Rattus norvegicus Polr2i (DNA-directed RNA polymerase subunit) [D4A531]

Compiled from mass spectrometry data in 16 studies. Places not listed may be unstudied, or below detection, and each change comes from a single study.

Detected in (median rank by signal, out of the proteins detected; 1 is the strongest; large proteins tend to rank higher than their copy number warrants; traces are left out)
PC12 cells: #1500 of 3900 (1 study)
thymus: #1900 of 3800 (1 study)
atrial cardiomyocytes: #2300 of 4400 (1 study)
cortical neurons: #2600 of 4700 (1 study)
testis: #3000 of 5600 (1 study)
lung: #3700 of 7600 (2 studies, 3300 to 4100)
INS-1 cells: #2900 of 4600 (1 study)
bone marrow mesenchymal stromal cells: #3800 of 7300 (1 study)
kidney: #3800 of 7300 (3 studies, 3500 to 4000)
liver: #3700 of 5900 (2 studies, 2900 to 4400)
neurointermediate lobe of pituitary: #5100 of 7800 (1 study)
hippocampus: #5500 of 8500 (2 studies, 5200 to 5900)

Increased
morphine (10 mg/kg daily, 10 days) vs saline control — liver microsomal fraction of adult male Wistar rats — 1.8× (n=3)

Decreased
angiotumoroid (tumor cells plus microvascular fragments) vs microvascular fragment spheroid — angiotumoroids of primary rat breast tumor cells co-cultured with adipose-derived microvascular fragments in low-attachment culture vs spheroids of rat adipose-derived microvascular fragments grown in low-attachment culture — 1.6× (n=4)